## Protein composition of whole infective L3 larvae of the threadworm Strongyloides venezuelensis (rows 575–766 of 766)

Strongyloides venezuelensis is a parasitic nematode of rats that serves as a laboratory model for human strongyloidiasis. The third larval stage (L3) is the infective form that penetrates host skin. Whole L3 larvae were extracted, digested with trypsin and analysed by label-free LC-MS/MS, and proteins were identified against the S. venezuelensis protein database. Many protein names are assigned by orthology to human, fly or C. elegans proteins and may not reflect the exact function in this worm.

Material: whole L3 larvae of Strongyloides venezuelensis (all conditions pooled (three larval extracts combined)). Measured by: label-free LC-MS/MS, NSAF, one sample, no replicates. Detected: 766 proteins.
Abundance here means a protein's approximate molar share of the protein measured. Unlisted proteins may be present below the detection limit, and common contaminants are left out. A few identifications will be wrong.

A0A0K0EVX5 (Nuclear protein localization protein 4 homolog (inferred by orthology to a human protein)): 200 ppm; A0A0K0EWJ3 (Zormin (inferred by orthology to a D. melanogaster protein)): 200 ppm; A0A0K0EYM7 (Clathrin heavy chain): 200 ppm; A0A0K0F657 (SUEL-type lectin domain-containing protein): 190 ppm; A0A0K0F2I9 (Hydroxysteroid dehydrogenase-like protein 2 (inferred by orthology to a human protein)): 190 ppm; A0A0K0EY58 (Fatty acid synthase): 190 ppm; A0A0K0FMD0 (40S ribosomal protein S2 (inferred by orthology to a human protein)): 190 ppm; A0A0K0FH17 (Globin family profile domain-containing protein): 190 ppm; A0A0K0EYE5 (60S ribosomal protein L6 (inferred by orthology to a human protein)): 190 ppm; A0A0K0EUM0 (Kynureninase): 190 ppm; A0A0K0G525 (Neuroglian (inferred by orthology to a D. melanogaster protein)): 190 ppm; A0A0K0FVD6 (Legumain (inferred by orthology to a human protein)): 190 ppm; A0A0K0EYH4 (Tyrosinase_Cu-bd domain-containing protein): 190 ppm; A0A0K0EU36 (Kunitz/Bovine pancreatic trypsin inhibitor domain protein): 190 ppm; A0A0K0G2S6 (Tropomyosin): 190 ppm; A0A0K0EXX6 (Apple domain-containing protein): 190 ppm.
A0A0K0FGP8 (Protein sleepless): 180 ppm; A0A0K0FNJ3 (Laminin EGF-like domain-containing protein): 180 ppm; A0A0K0G473 (Guanine nucleotide-binding protein G(O) subunit alpha): 180 ppm; A0A0K0EXQ5 (CaMKII_AD domain-containing protein): 180 ppm; A0A0K0FLR8 (Cysteine--tRNA ligase, cytoplasmic (inferred by orthology to a human protein)): 180 ppm; A0A0K0F0L4 (Laminin subunit gamma-1 (inferred by orthology to a D. melanogaster protein)): 180 ppm; A0A0K0FV08 (40S ribosomal protein S15 (inferred by orthology to a human protein)): 180 ppm; A0A0K0FMI7 (40S ribosomal protein S16 (inferred by orthology to a human protein)): 180 ppm; A0A0K0EZ71 (Ubiquitin-conjugating enzyme E2 D2 (inferred by orthology to a human protein)): 180 ppm; A0A0K0F714 (Thioredoxin, mitochondrial (inferred by orthology to a human protein)): 170 ppm; A0A0K0F845 (Protein phosphatase methylesterase 1): 170 ppm; A0A0K0EVJ4 (RIIa domain-containing protein): 170 ppm; A0A0K0FJI6 (Phytanoyl-CoA dioxygenase): 170 ppm; A0A0K0FUZ3 (T-complex protein 1 subunit zeta-2 (inferred by orthology to a human protein)): 170 ppm; A0A0K0EZM0 (ATP-dependent Clp protease proteolytic subunit): 170 ppm; A0A0K0FA01 (26S proteasome non-ATPase regulatory subunit 2): 170 ppm.
A0A0K0FM93 (Ubiquitin carboxyl-terminal hydrolase): 170 ppm; A0A0K0F7L9 (Ribosomal protein S10 (inferred by orthology to a zebrafish protein)): 170 ppm; A0A0K0F547 (Threonyl-tRNA synthetase (inferred by orthology to a D. melanogaster protein)): 170 ppm; A0A0K0F4N8 (Glutamine synthetase): 160 ppm; A0A0K0EVC9 (Calcium-transporting ATPase): 160 ppm; A0A0K0FCW4 (SCP domain-containing protein): 160 ppm; A0A0K0FFK2 (AT21416p (inferred by orthology to a D. melanogaster protein)): 160 ppm; A0A0K0EZW1 (SCP domain-containing protein): 160 ppm; A0A0K0FJW3 (Estradiol 17-beta-dehydrogenase 8 (inferred by orthology to a human protein)): 160 ppm; A0A0K0F247 (Prolyl endopeptidase (inferred by orthology to a human protein)): 150 ppm; A0A0K0FPY4 (Phosphoglucomutase-2 (inferred by orthology to a human protein)): 150 ppm; A0A0K0FAB0 (Succinyl-CoA:3-ketoacid-coenzyme A transferase): 150 ppm; A0A0K0FM13 (40S ribosomal protein S4): 150 ppm; A0A0K0FYX3 (3-oxoacyl-[acyl-carrier-protein] reductase FabG-like): 150 ppm; A0A0K0F9F4 (26S proteasome non-ATPase regulatory subunit 7 (inferred by orthology to a human protein)): 150 ppm; A0A0K0EY46 (DB domain-containing protein): 150 ppm.
A0A0K0G0T0 (Dihydrolipoamide acetyltransferase component of pyruvate dehydrogenase complex): 150 ppm; A0A0K0FG60 (Ubiquitin-fold modifier-conjugating enzyme 1): 140 ppm; A0A0K0F880 (NEDD8-conjugating enzyme ubc-12 (inferred by orthology to a C. elegans protein)): 140 ppm; A0A0K0EUD5 (Galectin): 140 ppm; A0A0K0FIG2 (4-nitrophenylphosphatase): 140 ppm; A0A0K0FXL2 (SMB domain-containing protein): 140 ppm; A0A0K0FFD3 (Protein NipSnap (inferred by orthology to a D. melanogaster protein)): 140 ppm; A0A0K0G1T0 (CAP domain-containing protein (inferred by orthology to a human protein)): 140 ppm; A0A0K0F8G5 (26S proteasome non-ATPase regulatory subunit 4 (inferred by orthology to a human protein)): 140 ppm; A0A0K0F473 (40S ribosomal protein S7): 140 ppm; A0A0K0FV86 (NADH dehydrogenase [ubiquinone] flavoprotein 1, mitochondrial): 130 ppm; A0A0K0G1X0 (Rhea (inferred by orthology to a D. melanogaster protein)): 130 ppm; A0A0K0FMU1 (Calcineurin B homologous protein 1 (inferred by orthology to a human protein)): 130 ppm; A0A0K0G155 (Protein ERGIC-53 (inferred by orthology to a human protein)): 130 ppm; A0A0K0F824 (Isoleucine--tRNA ligase, cytoplasmic (inferred by orthology to a human protein)): 130 ppm; A0A0K0F769 (Bifunctional glutamate/proline--tRNA ligase (inferred by orthology to a human protein)): 130 ppm.
A0A0K0FZF9 (Endoplasmic reticulum resident protein 44 (inferred by orthology to a human protein)): 130 ppm; A0A0K0F487 (Endophilin (projected from Caenorhabditis elegans ortholog unc-57)): 130 ppm; A0A0K0FR91 (Matrix metalloproteinase (inferred by orthology to a C. elegans protein)): 130 ppm; A0A0K0G540 (Glycoprotein 93 (inferred by orthology to a D. melanogaster protein)): 130 ppm; A0A0K0FLR5 (Ribosomal protein L19): 130 ppm; A0A0K0F4G6 (Importin-5 (inferred by orthology to a human protein)): 130 ppm; A0A0K0F6B8 (Protein phosphatase 1 regulatory subunit 7 (inferred by orthology to a human protein)): 130 ppm; A0A0K0FUH2 (Syntaxin-1A homolog (projected from Caenorhabditis elegans ortholog unc-64)): 130 ppm; A0A0K0FIH8 (CCDC25 protein (inferred by orthology to a human protein)): 120 ppm; A0A0K0FMD1 (SEP domain-containing protein): 120 ppm; A0A0K0FMB9 (Uncharacterized protein): 120 ppm; A0A0K0F4M2 (EGF-like domain-containing protein): 120 ppm; A0A0K0G2D4 (2-oxoisovalerate dehydrogenase subunit alpha): 120 ppm; A0A0K0FEK2 (Bifunctional epoxide hydrolase 2 (inferred by orthology to a human protein)): 120 ppm; A0A0K0G0K1 (Small ribosomal subunit protein RACK1): 120 ppm; A0A0K0EX12 (N-acetyltransferase domain-containing protein): 120 ppm.
A0A0K0FNM0 (Ras-related protein Rab-6.2 (inferred by orthology to a C. elegans protein)): 120 ppm; A0A0K0EZM2 (T-complex protein 1 subunit alpha (inferred by orthology to a C. elegans protein)): 120 ppm; A0A0K0G4W6 (Nucleolar protein 16): 120 ppm; A0A0K0FXP4 (UPF0587 protein (inferred by orthology to a C. elegans protein)): 120 ppm; A0A0K0G1X7 (Probable methylcrotonoyl-CoA carboxylase beta chain, mitochondrial): 110 ppm; A0A0K0FWE9 (Secreted protein): 110 ppm; A0A0K0FIB6 (Phenylalanine--tRNA ligase beta subunit (inferred by orthology to a C. elegans protein)): 110 ppm; A0A0K0G544 (Leucine-rich repeat-containing protein 15-like): 110 ppm; A0A0K0FA63 (Exosome complex component RRP46 (inferred by orthology to a human protein)): 110 ppm; A0A0K0FAP2 (Enolase-phosphatase E1 (inferred by orthology to a human protein)): 110 ppm; A0A0K0FNC6 (Coatomer subunit beta'): 110 ppm; A0A0K0FXZ6 (6-phosphofructo-2-kinase (inferred by orthology to a D. melanogaster protein)): 110 ppm; A0A0K0FDW5 (PKS_ER domain-containing protein): 100 ppm; A0A0K0FWE0 (DUF148 domain-containing protein): 100 ppm; A0A0K0FNG1 (Hsp90 co-chaperone Cdc37 (inferred by orthology to a human protein)): 100 ppm; A0A0K0EXA1 (Alpha-tubulin N-acetyltransferase): 98 ppm.
A0A0K0F116 (Polyadenylate-binding protein): 97 ppm; A0A0K0FK85 (Regulator of microtubule dynamics protein 1 (inferred by orthology to a human protein)): 97 ppm; A0A0K0FVY8 (Spartin (inferred by orthology to a human protein)): 97 ppm; A0A0K0FKL3 (Proliferating cell nuclear antigen): 96 ppm; A0A0K0FVD4 (T-complex protein 1 subunit eta): 95 ppm; A0A0K0G1U0 (Asparaginyl-tRNA synthetase (inferred by orthology to a D. melanogaster protein)): 94 ppm; A0A0K0FHP7 (VWFA domain-containing protein): 94 ppm; A0A0K0EZM5 (Eukaryotic initiation factor 4A-II (inferred by orthology to a human protein)): 94 ppm; A0A0K0EZ99 (No mechanoreceptor potential A (inferred by orthology to a D. melanogaster protein)): 93 ppm; A0A0K0F4L0 (Vacuolar protein sorting-associated protein VTA1 homolog (inferred by orthology to a human protein)): 92 ppm; A0A0K0FN59 (26S proteasome non-ATPase regulatory subunit 6 (inferred by orthology to a C. elegans protein)): 90 ppm; A0A0K0G0S4 (26S protease regulatory subunit 7 (inferred by orthology to a human protein)): 89 ppm; A0A0K0FWR6 (Phospholipase B-like): 88 ppm; A0A0K0FWS2 (Leukotriene A-4 hydrolase (inferred by orthology to a human protein)): 88 ppm; A0A0K0FHN6 (5'-nucleotidase domain-containing protein 4): 86 ppm; A0A0K0F9M1 (Putative acid phosphatase 5 (inferred by orthology to a C. elegans protein)): 86 ppm.
A0A0K0F7N6 (Laminin subunit alpha-5 (inferred by orthology to a human protein)): 86 ppm; A0A0K0F767 (2,4-dienoyl-CoA reductase, mitochondrial (inferred by orthology to a human protein)): 85 ppm; A0A0K0EXH3 (DUF727 domain-containing protein): 84 ppm; A0A0K0FL45 (ATP-dependent RNA helicase WM6 (inferred by orthology to a D. melanogaster protein)): 84 ppm; A0A0K0FPP0 (Protein farnesyltransferase/geranylgeranyltransferase type-1 subunit alpha): 84 ppm; A0A0K0FLS1 (26S proteasome non-ATPase regulatory subunit 14 (inferred by orthology to a C. elegans protein)): 83 ppm; A0A0K0FJM6 (Ubiquitin fusion degradation protein 1 homolog (inferred by orthology to a human protein)): 83 ppm; A0A0K0FKP0 (Col_cuticle_N domain-containing protein): 83 ppm; A0A0K0F336 (Carnitine O-acetyltransferase (inferred by orthology to a human protein)): 81 ppm; A0A0K0FYR7 (3'(2'),5'-bisphosphate nucleotidase 1 (inferred by orthology to a human protein)): 81 ppm; A0A0K0F7G9 (Alanine--tRNA ligase, mitochondrial (inferred by orthology to a human protein)): 80 ppm; A0A0K0G2U0 (Histidine phosphatase superfamily): 79 ppm; A0A0K0EW20 (Serine/threonine protein phosphatase 2A regulatory subunit): 76 ppm; A0A0K0FAF5 (Phosphoacetylglucosamine mutase): 75 ppm; A0A0K0F3Z3 (non-specific serine/threonine protein kinase): 74 ppm; A0A0K0F3R1 (Carotenoid isomerooxygenase (inferred by orthology to a D. melanogaster protein)): 73 ppm.
A0A0K0G465 (T-complex protein 1 subunit beta (inferred by orthology to a C. elegans protein)): 73 ppm; A0A0K0FA02 (GDP-mannose 4,6 dehydratase (inferred by orthology to a D. melanogaster protein)): 72 ppm; A0A0K0F2K6 (Ankyrin-2): 72 ppm; A0A0K0F2Q9 (Hypoxia up-regulated protein 1 (inferred by orthology to a human protein)): 71 ppm; A0A0K0FCN0 (Nicotinate phosphoribosyltransferase (inferred by orthology to a human protein)): 71 ppm; A0A0K0G3Z2 (PID domain-containing protein): 70 ppm; A0A0K0G035 (Vesicle-fusing ATPase (projected from Caenorhabditis elegans ortholog nsf-1)): 69 ppm; A0A0K0EY42 (Metalloendopeptidase): 68 ppm; A0A0K0F655 (Col_cuticle_N domain-containing protein): 68 ppm; A0A0K0FUB6 (Anion exchange protein): 67 ppm; A0A0K0FV89 (Glycine cleavage system P protein): 66 ppm; A0A0K0FVC2 (phenylalanine--tRNA ligase): 66 ppm; A0A0K0G110 (26S proteasome non-ATPase regulatory subunit 13 (inferred by orthology to a human protein)): 65 ppm; A0A0K0FL63 (Aminomethyltransferase): 64 ppm; A0A0K0FY00 (Beta-galactosidase): 64 ppm; A0A0K0FWX5 (Choline/ethanolamine kinase): 64 ppm.
A0A0K0F4K2 (Alcohol dehydrogenase): 63 ppm; A0A0K0FUV3 (26S proteasome regulatory subunit 8): 62 ppm; A0A0K0FM36 (26S proteasome non-ATPase regulatory subunit 1 (inferred by orthology to a human protein)): 62 ppm; A0A0K0FLL6 (Acyl-CoA dehydrogenase): 62 ppm; A0A0K0G128 (Tryptophan 2,3-dioxygenase): 61 ppm; A0A0K0FP35 (Dynamin (inferred by orthology to a D. melanogaster protein)): 61 ppm; A0A0K0G132 (Glycylpeptide N-tetradecanoyltransferase): 61 ppm; A0A0K0G480 (CD109 antigen (inferred by orthology to a human protein)): 60 ppm; A0A0K0FWV6 (AAA domain-containing protein): 60 ppm; A0A0K0G297 (Dolichyl-diphosphooligosaccharide--protein glycosyltransferase 48 kDa subunit): 59 ppm; A0A0K0FCX8 (Calcium-transporting ATPase): 59 ppm; A0A0K0EY81 (NADH dehydrogenase [ubiquinone] 1 alpha subcomplex subunit 10, mitochondrial): 58 ppm; A0A0K0F876 (N-acetylgalactosamine kinase (inferred by orthology to a human protein)): 58 ppm; A0A0K0F327 (Acyl-coenzyme A oxidase): 58 ppm; A0A0K0FUI6 (Si:ch211-81i17.1 (inferred by orthology to a zebrafish protein)): 57 ppm; A0A0K0G5E8 (Methylcrotonoyl-CoA carboxylase subunit alpha, mitochondrial): 57 ppm.
A0A0K0FP14 (Trehalose-phosphatase (projected from Caenorhabditis elegans ortholog gob-1)): 57 ppm; A0A0K0FKR5 (Acid sphingomyelinase-like phosphodiesterase 3a (inferred by orthology to a human protein)): 57 ppm; A0A0K0EVC1 (Glycogen [starch] synthase): 56 ppm; A0A0K0EXQ4 (Calcium/calmodulin-dependent protein kinase type II): 55 ppm; A0A0K0EWX0 (Arf-GAP domain-containing protein): 52 ppm; A0A0K0F0R8 (Properdin (inferred by orthology to a human protein)): 52 ppm; A0A0K0G3T8 (Pre-mRNA-processing factor 19 homolog (inferred by orthology to a C. elegans protein)): 51 ppm; A0A0K0F5C5 (Trifunctional enzyme subunit alpha, mitochondrial): 51 ppm; A0A0K0G0Z9 (Coatomer subunit alpha): 51 ppm; A0A0K0F0W2 (Glutathione synthetase): 50 ppm; A0A0K0F3Z2 (Flo11 domain-containing protein): 46 ppm; A0A0K0EXF3 (Protein transport protein Sec24C): 44 ppm; A0A0K0FG20 (Golgi apparatus protein 1 homolog (projected from Caenorhabditis elegans ortholog F14E5.2)): 44 ppm; A0A0K0F0L1 (Sodium/calcium exchanger 2 (inferred by orthology to a human protein)): 43 ppm; A0A0K0EUT0 (protein-tyrosine-phosphatase): 43 ppm; A0A0K0F5C4 (Laminin subunit alpha-2 (inferred by orthology to a human protein)): 43 ppm.
A0A0K0EWQ3 (dTDP-D-glucose 4,6-dehydratase (inferred by orthology to a human protein)): 41 ppm; A0A0K0EZE6 (Protein disulfide-isomerase): 40 ppm; A0A0K0EZ68 (NADPH--cytochrome P450 reductase): 39 ppm; A0A0K0F8S9 (Nuclear migration protein nudC (inferred by orthology to a human protein)): 37 ppm; A0A0K0FG77 (Recep_L_domain domain-containing protein): 36 ppm; A0A0K0FFE0 (Peptidylglycine monooxygenase): 34 ppm; A0A0K0F2H5 (Calcium-transporting ATPase): 33 ppm; A0A0K0FLU1 (Phospholipase A-2-activating protein (inferred by orthology to a human protein)): 32 ppm; A0A0K0FGM7 (AP-1 complex subunit gamma): 31 ppm; A0A0K0FXV4 (IA2 (inferred by orthology to a C. elegans protein)): 25 ppm; A0A0K0F9M5 (COL6A): 22 ppm; A0A0K0FII3 (Proteasome activator complex subunit 4B (inferred by orthology to a zebrafish protein)): 20 ppm; A0A0K0F5Q4 (Adenylate cyclase type 9 (inferred by orthology to a human protein)): 20 ppm; A0A0K0F2M6 (Actin, alpha cardiac muscle 1 (inferred by orthology to a human protein)): 19 ppm; A0A0K0FBZ3 (Protein AHNAK2 (inferred by orthology to a human protein)): 18 ppm; A0A0K0F0F6 (VWFA domain-containing protein): 3.6 ppm.